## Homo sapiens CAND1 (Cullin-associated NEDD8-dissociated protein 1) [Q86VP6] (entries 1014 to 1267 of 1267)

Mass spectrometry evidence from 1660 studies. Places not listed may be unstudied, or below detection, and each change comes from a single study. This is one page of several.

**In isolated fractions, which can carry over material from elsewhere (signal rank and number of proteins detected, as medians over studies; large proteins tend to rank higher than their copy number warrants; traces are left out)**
TOM-1 cells, cell surface	no. 250 of 2300 (1 study)
MIA PaCa-2 cells, cell surface	no. 190 of 1300 (1 study)
WI-26 fibroblasts, culture medium	no. 240 of 2000 (1 study)
HIPEC cells, extracellular vesicles	no. 260 of 2200 (1 study)
A431 cells, culture medium	no. 180 of 1100 (1 study)
prefrontal cortex, large extracellular vesicles	no. 180 of 1100 (1 study)
brain microvascular endothelial cells, extracellular vesicles	no. 260 of 2200 (2 studies, 240 to 280)
HS-5 cells, culture medium	no. 240 of 1900 (1 study)
MHCC97L cells, extracellular vesicles	no. 210 of 1500 (1 study)
RPE1 cells, chromatin	no. 380 of 4600 (1 study)
HCT116 cells, culture medium	no. 280 of 2500 (1 study)
SEM cells, cell surface	no. 280 of 2400 (1 study)
apoptotic bodies, extracellular vesicles	no. 270 of 2200 (1 study)
NCI-H358 cells in decellularized lung scaffold, extracellular matrix extract (Homo sapiens with Rattus norvegicus)	no. 310 of 3000 (1 study)
HaCaT cells, cell surface	no. 200 of 1100 (1 study)
HaCaT cells, culture medium	no. 200 of 1100 (1 study)
virions (Human betaherpesvirus 5 with Homo sapiens)	no. 290 of 2300 (2 studies, 200 to 390)
induced pluripotent stem cells, culture medium	no. 250 of 1600 (1 study)
brain microvascular endothelial cells, culture medium	no. 260 of 1700 (1 study)
HCT116 cells, nucleus	no. 370 of 3500 (3 studies, 360 to 380)
vascular smooth muscle cells, extracellular vesicles	no. 390 of 3900 (1 study)
BEAS-2B cells, nucleus	no. 380 of 3600 (1 study)
HPDE H6c7 cells, culture medium	no. 140 of 510 (1 study)
iPSC-derived astrocytes, extracellular vesicles	no. 390 of 3600 (1 study)
retina, lysis buffer extract	no. 430 of 4400 (1 study)
neutrophils, cytosol	no. 250 of 1500 (1 study)
MEG-01 cells, secretome	no. 320 of 2300 (1 study)
bronchial epithelial cells, apical secretome	no. 150 of 500 (1 study)
MHCC97L cells, culture medium	no. 220 of 1100 (1 study)
engineered vascular tissue, soluble extract	no. 600 of 8100 (1 study)
blood serum, depleted of abundant proteins	no. 230 of 1200 (1 study)
tumoroids, culture medium	no. 180 of 760 (1 study)
SUP-B15 cells, cell surface	no. 320 of 2300 (1 study)
appendix, lysosome-enriched fraction	no. 320 of 2100 (1 study)
breast cancer cell lines, culture medium	no. 260 of 1500 (1 study)
fibroblasts, organelles	no. 560 of 6700 (1 study)
fibroblasts, organelles (Homo sapiens with Murine respirovirus)	no. 570 of 6700 (1 study)
rhabdomyosarcoma cells, membranes	no. 460 of 4500 (1 study)
aortic valve, extracellular vesicles	no. 210 of 900 (1 study)
adipocytes, mitochondria	no. 320 of 2000 (1 study)
trophectoderm stem cells, extracellular vesicles	no. 340 of 2300 (1 study)
KE-37 cells, centrosomes	no. 390 of 3000 (1 study)
SUIT-2 cells, culture medium	no. 310 of 1900 (1 study)
PNT2 cells, membranes	no. 400 of 3000 (1 study)
MIA PaCa-2 cells, membranes	no. 350 of 2300 (1 study)
myoblasts, membranes	no. 400 of 3000 (1 study)
MDA-MB-231 cells, culture medium	no. 400 of 3000 (1 study)
ascites, extracellular vesicles	no. 360 of 2400 (2 studies, 140 to 580)
T47D cells, mitochondria	no. 340 of 2100 (1 study)
iPSC-derived astrocytes, extracellular vesicles (Homo sapiens with JC polyomavirus)	no. 450 of 3600 (1 study)
pancreatic cancer cells, culture medium	no. 270 of 1300 (1 study)
MIA PaCa-2 cells, soluble fraction	no. 340 of 2000 (1 study)
pancreatic stellate cells, culture medium	no. 350 of 2100 (1 study)
BLaER1 cells, chromatin	no. 530 of 4800 (1 study)
keratinocytes, integrin adhesion complexes	no. 290 of 1500 (1 study)
amniotic fluid, extracellular vesicles	no. 490 of 4100 (2 studies, 430 to 560)
kidney organoids, extracellular matrix	no. 460 of 3500 (1 study)
16HBE14o- cells, extracellular vesicles	no. 260 of 1200 (1 study)
SU-DHL-5 cells, chromatin	no. 450 of 3400 (1 study)
MDA-MB-231 cells, mitochondria	no. 360 of 2100 (1 study)
MIA PaCa-2 cells, culture medium	no. 400 of 2600 (2 studies, 360 to 450)
pancreatic cancer stem cells, culture medium	no. 300 of 1400 (1 study)
keratinocytes, culture medium	no. 330 of 1600 (1 study)
MCF7 cells, cytosol	no. 230 of 810 (1 study)
frontal cortex, aggregate-depleted supernatant	no. 320 of 1500 (1 study)
U937 cells, culture medium	no. 380 of 2100 (1 study)
cardiac progenitor cells, extracellular vesicles	no. 270 of 1100 (1 study)
SH-SY5Y cells, mitochondria	no. 460 of 3000 (1 study)
THP-1 cells, culture medium	no. 370 of 2000 (1 study)
Man-13 embryonic stem cells, culture medium	no. 400 of 2300 (1 study)
BEAS-2B cells, cytoplasm	no. 520 of 3800 (1 study)
HD-MB03 cells, nucleus	no. 400 of 2200 (1 study)
adipocytes, culture medium	no. 340 of 1600 (1 study)
SW1573 cells, culture medium	no. 270 of 970 (1 study)
trophectoderm stem cells, nanovesicles	no. 390 of 2100 (1 study)
retinal pigment epithelium, mitochondria-enriched fraction	no. 550 of 4100 (1 study)
engineered vascular tissue, ECM-enriched extract (guanidine)	no. 770 of 7800 (1 study)
breast adipose tissue, extracellular vesicles	no. 420 of 2300 (1 study)
MCF7 cells, membrane and organelle fraction	no. 380 of 1800 (1 study)
HEK293T cells, extracellular vesicles	no. 410 of 2100 (3 studies, 390 to 480)
aorta, anion exchange late peak	no. 310 of 1200 (1 study)
Brodmann area 39 cortex, sarkosyl-insoluble fraction	no. 310 of 1200 (1 study)
MIHA cells, extracellular vesicles	no. 380 of 1800 (1 study)
Caco-2 cells, culture medium	no. 400 of 2000 (1 study)
HepG2 cells, mitochondria	no. 370 of 1700 (1 study)
fibroblasts, culture medium	no. 330 of 1300 (1 study)
MCF10A cells, extracellular vesicles	no. 410 of 2100 (1 study)
CD4+ T cells, extracellular vesicles	no. 300 of 1000 (1 study)
cerebral cortex, microvessels	no. 740 of 6100 (1 study)
middle frontal gyrus, membranes	no. 390 of 1700 (1 study)
liver, microsomes	no. 610 of 3800 (1 study)
SK-N-BE(2)-C cells, plasma membrane	no. 700 of 4900 (1 study)
PLB-985 cells, extracellular vesicles (Homo sapiens with Aspergillus fumigatus)	no. 390 of 1500 (1 study)
NCI-H358 tumoroids, extracellular matrix extract	no. 510 of 2500 (1 study)
seminal plasma, extracellular vesicles	no. 490 of 2200 (1 study)
neuroblastoma xenograft, plasma membrane	no. 680 of 4300 (1 study)
NB-EBC1 cells, plasma membrane	no. 740 of 5000 (1 study)
HAP1 cells, mitochondria	no. 550 of 2700 (1 study)
MDA-MB-231 cells, cytosol	no. 690 of 4200 (1 study)
PLB-985 cells, extracellular vesicles	no. 420 of 1500 (1 study)
MDA-MB-231 cells, nucleus	no. 730 of 4600 (1 study)
breast fibroblasts, extracellular vesicles	no. 470 of 1900 (1 study)
AGS cells, extracellular vesicles (Homo sapiens with Helicobacter pylori)	no. 430 of 1600 (1 study)
HEK293 cells, nucleoplasm	no. 670 of 3700 (2 studies, 480 to 860)
HEK293F cells, nucleus	no. 790 of 5100 (1 study)
liver, low-speed pellet	no. 670 of 3600 (1 study)
NCI-H2081 cells, culture medium	no. 430 of 1400 (1 study)
blood plasma, depleted of abundant proteins	no. 530 of 2200 (5 studies, 270 to 1300)
U2OS cells, nucleus	no. 630 of 3100 (1 study)
KG-1a cells, SMA-resistant membranes	no. 590 of 2700 (1 study)
SH-SY5Y cells, plasma membrane	no. 780 of 4600 (1 study)
glioblastoma cells, mitochondria-associated membranes	no. 1000 of 7500 (1 study)
platelets, secretome	no. 510 of 1900 (1 study)
OMM2.5 cells, extracellular vesicles	no. 470 of 1600 (1 study)
A549 cells, early endosomes (Homo sapiens with Influenza A virus)	no. 1000 of 7400 (1 study)
aorta, whole extract	no. 540 of 2000 (1 study)
MDA-MB-231 cells, extracellular vesicles	no. 540 of 2000 (2 studies, 540 to 550)
3D bone model, culture medium	no. 580 of 2300 (1 study)
Caco-2 cells, membranes	no. 640 of 2600 (1 study)
Huh7 cells, nucleus	no. 810 of 4200 (1 study)
16HBE14o- cells, microvesicles	no. 770 of 3800 (1 study)
NBL-S cells, plasma membrane	no. 870 of 4800 (1 study)
brain white matter, myelin	no. 850 of 4600 (1 study)
C91/PL cells, virions (Homo sapiens with Human T-lymphotropic virus 1)	no. 590 of 2100 (1 study)
AC16 cells, extracellular vesicles	no. 590 of 2000 (1 study)
A549 cells, late endosomes (Homo sapiens with Influenza A virus)	no. 1100 of 7200 (1 study)
ASC52telo cells, extracellular vesicles	no. 810 of 3700 (1 study)
mesenchymal stromal cells, extracellular vesicles	no. 640 of 2200 (1 study)
PC-3 cells, membranes	no. 930 of 4600 (1 study)
HEK293 cells, mitochondria	no. 1100 of 5600 (4 studies, 650 to 2000)
SW480 cells, culture medium	no. 1000 of 5100 (1 study)
16HBE14o- cells, microvesicles (Homo sapiens with Mycobacteroides abscessus)	no. 980 of 4500 (1 study)
iPSC-derived cardiac fibroblast matrix, decellularized extracellular matrix	no. 1100 of 5700 (1 study)
IMR-90 cells, soluble fraction	no. 1400 of 7100 (1 study)
NGP cells, plasma membrane	no. 1200 of 5500 (1 study)
IMR-5 cells, plasma membrane	no. 1100 of 4500 (1 study)
NLF cells, plasma membrane	no. 1200 of 4300 (1 study)

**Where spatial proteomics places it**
cytosol	NCI-H727 cells, HFFF2 cells, HEK293 cells, SGBS adipocytes, SGBS preadipocytes, THP-1 cells, iNeurons, iPSC-CMs, A549 cells
cytoplasm	MRC-5 cells, fibroblasts, liver

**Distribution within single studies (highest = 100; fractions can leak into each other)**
HCC1143 cells 100, T47D cells 51, MCF7 cells 51, HCC1419 cells 45, down to SUM149PT cells 36
SCC61 cells 100, JSQ-3 cells 97, SQ20B cells 32
HEL92.1.7 cells 100, EOL-1 cells 99, SET-2 cells 90, RS4;11 cells 86, down to SKM-1 cells 48
COR-L24 cells 100, TT cells 53, SU.86.86 cells 37, KYSE-270 cells 32
MKN cells 100, NUGC cells 35, HFE cells 34
HEK293T cells 100, RPE1 cells 85, HCT116 cells 84, U2OS cells 53
LPS141 cells 100, MCF7 cells 91, Jurkat cells 70, A431 cells 60, down to K562 cells 37
Panc 10.05 cells 100, HPAC cells 81, PANC-1 cells 74, SW1990 cells 70, down to AsPC-1 cells 57
NCI-H23 cells culture medium 100, NCI-H1437 cells culture medium 60, NCI-H1975 cells culture medium 43
PANC-1 cells 100, PANC-1 and stellate cell co-culture 79, pancreatic stellate cells 36
red blood cells 100, reticulocytes 64, bone marrow reticulocytes 46
fractions of neural stem cells: cytosol 100, whole 91, nucleus 45
MDA-MB-231 cells mitochondria 100, T47D cells mitochondria 95, MCF-12F cells mitochondria 14
fractions of aorta: anion exchange late peak 100, whole extract 51, heparin cation exchange peak 44
fractions of MDA-MB-231 cells: large extracellular vesicles 100, motile vesicles 56, blebbisomes 50, small extracellular vesicles 37

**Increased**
human 22Rv1 prostate cancer cells | PeS-9 (4 µM, 48 h) vs DMSO vehicle | 1.7× (n=3)
human Calu-3 cells | SARS-CoV-2 infection (24 h) vs mock | 1.8× (n=3)
human cerebral organoids derived from stem cells | day 25 vs day 0 of differentiation | 1.4× (n=4)
human cerebral organoids derived from stem cells | day 43 vs day 0 of differentiation | 1.8× (n=4)
human cerebral organoids derived from stem cells | day 70 vs day 0 of differentiation | 2.4× (n=4)
human cerebral organoids derived from stem cells | day 120 vs day 0 of differentiation | 2.4× (n=4)
human HEK293T cells | MG132 vs DMSO in cysteine-free medium | 1.8× (n=4)
human iPSC-derived NGN2-induced glial-free excitatory neurons (igNeurons) differentiated from iPSCs | day 40 neurons vs undifferentiated iPSCs | 1.7× (n=3)
lysosomes isolated by Lyso-IP from human K562 CRISPRi cells (total lysosomal extract) | ATP6V1E1 knockdown vs non-targeting control | 1.3× (n=3)
airway cells laser-microdissected from human lung tissue sections | fibrotic uninvolved airways vs non-fibrotic control airways | 2.2× (n=6)
airway cells laser-microdissected from human lung tissue sections | fibrotic honeycomb airways vs non-fibrotic control airways | 3.4× (n=6)
extracellular vesicles secreted by human MOLM-14 acute myeloid leukemia cells | 100 nM crenolanib vs DMSO control | 1.4× (n=3)
extracellular vesicles secreted by human MOLM-14 acute myeloid leukemia cells | 10 nM crenolanib plus 50 nM HPI-1 vs DMSO control | 1.4× (n=3)
human PaTu-8902 pancreatic cancer cells | 5 uM brequinar (7 days) vs DMSO | 1.5× (n=3)
human erythrocytes isolated from peripheral blood vs human circulating reticulocytes isolated from peripheral blood | erythrocytes vs circulating reticulocytes | 1.6× (n=4)
in vitro stimulated primary human T cells | chronic vs acute stimulation at day 8 | 1.9× (n=3)
culture supernatant of human THP-1 cells | TNF plus cycloheximide (24 h) vs before treatment | 2.1× (n=4)

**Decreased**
human A1847 ovarian cancer cells | dBET6-resistant vs parental | 2.1× (n=4)
human A1847 ovarian cancer cells | thalidomide-degrader-resistant vs parental | 2× (n=4)
esophageal biopsies from humans | Barrett's esophagus vs normal esophagus | 1.7× (n=5)
human HEK293T cells | cPDS vs untreated | 1.5× (n=5)
hepatic progenitor cells (day 9 of differentiation) derived from human embryonic stem cells | HNF4A SUMO consensus motif mutant (K365R, D367A) vs wild type, at day 9 | 1.8× (n=4)
polysomes isolated from human Huh7 cells | poliovirus (4 h) vs mock | 3× (n=3)
human NGN3-inducible iPSC-derived neurons (NGN3m line) differentiated in culture | day 5 vs day 3 of doxycycline-induced NGN3 differentiation | 1.8× (n=3)
human Ff-I01 iPSCs differentiated into hepatocyte-like cells in 2D culture | day 7 of differentiation vs day 0 iPSCs | 2.3× (n=3)
human Ff-I01 iPSCs differentiated into hepatocyte-like cells in 2D culture | day 9 of differentiation vs day 0 iPSCs | 1.9× (n=3)
human Ff-I01 iPSCs differentiated into hepatocyte-like cells in 2D culture | day 11 of differentiation vs day 0 iPSCs | 2× (n=3)
human Ff-I01 iPSCs differentiated into hepatocyte-like cells in 2D culture | day 13 of differentiation vs day 0 iPSCs | 2.2× (n=3); this study has 2 more such comparisons
human MDA-MB-231 breast cancer cells vs human MCF-10A breast epithelial cells | MDA-MB-231 triple-negative breast cancer cells vs non-tumorigenic MCF-10A cells | 1.7× (n=9)
WHO grade I meningioma tumour tissue from patients | formalin-fixed paraffin-embedded vs fresh frozen preservation | 1.6× (n=8)
single human PC3 prostate cancer cells | cisplatin-induced drug-resistant cells vs parental | 1.5× (n=72)
erythrocyte membrane vesicles from human donor erythrocytes, purified by ultracentrifugation on a citrate cushion | blood frozen at -80 °C for 21 days vs fresh, ultracentrifuged vesicles | 9.2× (n=3)
human SW620 colorectal cancer cells | oxaliplatin vs untreated, both with scramble siRNA | 1.7× (n=3)
human SW620 colorectal cancer cells | oxaliplatin vs untreated, both with OGT knockdown | 2× (n=3)
tumour interstitial fluid from human skin tumour biopsies | squamous cell carcinoma vs basal cell carcinoma | 2.2× (n=7)
extracellular vesicles from human U266 multiple myeloma cells vs extracellular vesicles from human MM.1s multiple myeloma cells | U266 EVs vs MM.1s EVs | 2.1× (n=3)

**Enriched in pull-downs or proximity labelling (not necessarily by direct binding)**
BioID streptavidin pull-downs of BirA*-GR from human Flp-In T-REx 293 cells vs streptavidin pull-downs of BirA* control from human Flp-In T-REx 293 cells | BirA*-GR pull-down vs BirA* alone, both vehicle-treated | 2.6× (n=2)
biotinylated DNA pull-downs from nuclear extracts of human glioblastoma stem cells | IQGAP3 promoter region 1 DNA pull-down vs control pull-down | 7.5× (n=2)
biotinylated DNA pull-downs from nuclear extracts of human glioblastoma stem cells | IQGAP3 promoter region 2 DNA pull-down vs control pull-down | 5.8× (n=2)
anti-DDX5 immunoprecipitates from human HCT116 cells | DDX5 IP vs IgG IP, mock-infected | quantified only in Mock DDX5 (n=2)
Sec61b pull-downs from human HEK293 cells | wild-type Sec61b pull-down vs control pull-down | 3.7× (n=2)
Sec61b pull-downs from human HEK293 cells | wild-type Sec61b pull-down with ER stress-inducing drug vs control pull-down | 4× (n=2)
anti-GFP pull-downs from human HEK293 cells expressing ZCCHC4-GFP vs anti-GFP pull-downs from human HEK293 cells expressing GFP | ZCCHC4-GFP pull-down vs GFP alone | 2.5× (n=6)
anti-HA immunoprecipitates from human HEK293 cells stably expressing GFP or HA-tagged mouse iRhom2 | wild-type iRhom2-3xHA pull-down vs GFP control | 7.5× (n=3)
streptavidin pull-downs of probe-labeled proteins from HEK293 cell lysate | 10 µM P4:30 probe vs DMSO without probe | 2.3× (n=4, technical repeats)
anti-GFP chromatin pull-downs from human HEK293T cells with doxycycline-induced GFP-tagged protein | ZBTB11-GFP pull-down vs GFP alone | quantified only in ZBTB11-GFP (n=2)
anti-GFP chromatin pull-downs from human HEK293T cells with doxycycline-induced GFP-tagged protein | ZBTB7A-GFP pull-down vs GFP alone | quantified only in ZBTB7A-GFP (n=2)
anti-GFP pull-downs from human HEK293T cells transiently expressing GFP-fusion proteins | GFP-TRIB2 pull-down vs GFP alone | 5.2× (n=3)
human 293T cells expressing APEX2 alone or APEX2-tagged ER exit site components | APEX2-SEC13 vs APEX2 alone, in TECPR2 mutant cells | 3.7× (n=4)
human 293T cells expressing APEX2 alone or APEX2-tagged ER exit site components | APEX2-SEC16A vs APEX2 alone, in TECPR2 mutant cells | 3.3× (n=4)
human 293T cells expressing APEX2 alone or APEX2-tagged ER exit site components | APEX2-SEC23B vs APEX2 alone, in TECPR2 mutant cells | 2.3× (n=4)
human 293T cells expressing APEX2 alone or APEX2-tagged ER exit site components | APEX2-SEC24A vs APEX2 alone, in TECPR2 mutant cells | 2.4× (n=4)
human 293T cells expressing APEX2 alone or APEX2-tagged ER exit site components | APEX2-SEC31A vs APEX2 alone, in TECPR2 mutant cells | 2.2× (n=4)
GFP-Trap pull-downs from human HEK293T cells transiently expressing split-Venus constructs | ARL6IP1-FAM134B heterodimer (V1-ARL6IP1/V2-FAM134B) pull-down vs Venus control | 2.1× (n=3)
anti-GFP pull-downs from human HEK293T cells transiently expressing split-Venus fragments | FAM134C homodimer pull-down vs Venus fragments alone | 2.3× (n=3)
pull-downs of SFB-tagged proteins from human HEK293T cells | SFB-FAM134B pull-down vs SFB-empty pull-down, both with non-targeting siRNA | 2.1× (n=3)
anti-FLAG pull-downs from mitochondria of human HEK293T cells | TOMM22-FLAG pull-down vs empty vector pull-down | 2.4× (n=4)
RIME pull-downs from human MCF-7 cells | TRIM24 pull-down vs IgG | 5.5× (n=4)
anti-FLAG pull-downs from human MDA-MB-231 cells | Flag-UBL3 pull-down vs Flag empty vector | 14× (n=3)
anti-FLAG pull-downs from human MDA-MB-231 cells | Flag-UBL3 pull-down vs Flag-UBL3 C113/114A mutant pull-down | 8.7× (n=3)
streptavidin pull-downs of biotinylated proteins from human MRC-5/hTERT lung fibroblasts expressing TurboID fusions | STAT2-TurboID vs TurboID-GFP, both with IFN-α2 for 120 min | 3.4× (n=3)
anti-EVI1 immunoprecipitates from nuclear lysates of human MUTZ3 cells vs IgG control immunoprecipitates from nuclear lysates of human MUTZ3 cells | EVI1 IP vs IgG IP, in 4x PLASS control cells | quantified only in EVI1 IP PLASS (n=3)
anti-V5 pull-downs from human OVCAR5 ovarian cancer cells | V5-CT45 pull-down vs V5 alone | quantified only in OVCAR5 V5-CT45 (n=3)
anti-HA pull-downs from human SH-SY5Y cells stably expressing HA-FLAG-tagged proteins | HA-FLAG-CCNF pull-down vs HA-FLAG-TBC1D7 pull-down | 9.6× (n=3)
anti-Myc pull-downs from human U87MG glioblastoma cells transfected with Myc-tagged PKC alpha constructs | Myc-PKC alpha wild-type pull-down vs empty vector pull-down | 2.8× (n=3)
anti-Myc pull-downs from human U87MG glioblastoma cells transfected with Myc-tagged PKC alpha constructs | Myc-PKC alpha D463H pull-down vs empty vector pull-down | 3.2× (n=3)

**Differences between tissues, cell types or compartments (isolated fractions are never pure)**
Homo sapiens | embryonal carcinoma cells vs foreskin fibroblasts | 1.5× higher (n=3)
guanidine-HCl extracts of thoracic aortic aneurysm tissue from patients | anion exchange late peak vs protein extract | 2× higher (n=4)
Homo sapiens ascites | EV-rich SEC fraction vs bulk protein SEC fraction | 15× higher (n=12)
extracellular vesicles isolated by density gradient from postmortem brain tissue of individuals with Alzheimer's disease | density fraction 4 (endo-lysosomal-enriched EVs) vs fraction 1 (plasma membrane-enriched EVs) | 1.7× lower (n=8)
extracellular vesicles isolated by density gradient from postmortem brain tissue of individuals with Alzheimer's disease | density fraction 7 (mitochondria-enriched EVs) vs fraction 4 (endo-lysosomal-enriched EVs) | 1.7× lower (n=8)
extracellular vesicles isolated by density gradient from postmortem brain tissue of individuals with Alzheimer's disease | density fraction 8 vs fraction 1 | 2× lower (n=5)
Homo sapiens cardiac progenitor cells extracellular vesicles | P1 subpopulation vs unfractionated bulk sEVs | 1.6× lower (n=4)
Homo sapiens CD4+ T cells | nucleus vs cytosol, resting cells | 4× lower (n=3)
Homo sapiens CD4+ T cells | membrane/organelle fraction vs cytosol, resting cells | 2.7× lower (n=3)
cortical brain tissue of healthy adult humans | isolated cerebral vessels vs bulk cortical tissue | 3.8× lower (n=4)
Homo sapiens cultured cells | nucleus vs cytoplasm in mock-infected cells | 6.8× lower (n=4)
conditioned medium of human DiFi colorectal cancer cells | exomeres vs extracellular vesicle pellet, 2D culture | 2.6× higher (n=3)
conditioned medium of human DiFi colorectal cancer cells | supermeres vs extracellular vesicle pellet, 3D culture | 3.3× lower (n=3)
Homo sapiens | fibroblasts vs embryonic stem cells | 1.9× lower (n=3)
Homo sapiens foreskin fibroblasts | nuclear vs cytoplasmic fraction, mock-infected | 4.5× lower (n=3)
Homo sapiens HEK293F cells | nuclear fraction vs cytoplasmic fraction | 2.3× lower (n=4)
human HEK293T cells expressing cleavable epitope-tagged REEP5 | microsomes vs cell lysate | 1.4× lower (n=3)
human HEK293T cells expressing cleavable epitope-tagged SEC61b | microsomes vs cell lysate | 1.6× lower (n=3)
Homo sapiens | KURAMOCHI vs CAOV3 cells | 1.6× higher (n=6)
Homo sapiens | liver sinusoidal endothelial cells vs hepatocytes | 1.7× higher (n=3)
extracellular vesicles from human MDA-MB-231 breast cancer cells | MoVes vs small EVs | 1.6× higher (n=3)
Homo sapiens | monocytes vs CD8+ T cells | 1.9× lower (n=4)
serum-free conditioned medium of human MRC5 lung fibroblasts | extracellular vesicle fraction vs soluble factor fraction | 5.7× lower (n=5)
human neural stem cells | nucleus vs whole cell input | 1.9× lower (n=4)
human neural stem cells | nucleus vs cytosol | 2.2× lower (n=4)
Homo sapiens | red blood cells vs dermal interstitial fluid | 14× higher (n=5)
Homo sapiens | RKO cells vs iPSCs | 1.5× higher (n=3)
Homo sapiens | SCC-25 cells vs HSC-6 cells | 2× higher (n=3)
human SW480 colorectal cancer cells | small membrane-bound remnants vs cell lysate | 1.7× higher (n=3)
human SW620 colorectal cancer cells | large extracellular vesicles vs cell lysate | 1.6× higher (n=3)

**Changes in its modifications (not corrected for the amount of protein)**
K1156 acetylation (Q86VP6): human HAP1 cells | HDAC3 knockout with catalytically inactive HDAC3 vs wild type | 1.5× lower (n=3)
K20 acetylation (Q86VP6): human HAP1 cells | HDAC3 knockout with catalytically inactive HDAC3 vs wild type | 1.5× lower (n=3)
K441 acetylation (Q86VP6): human HAP1 cells | HDAC3 knockout with catalytically inactive HDAC3 vs wild type | 1.3× lower (n=3)
S859 phosphorylation (Q86VP6): human MIA PaCa-2 cells | 10% serum (10 min) vs untreated | 4.6× higher (n=4)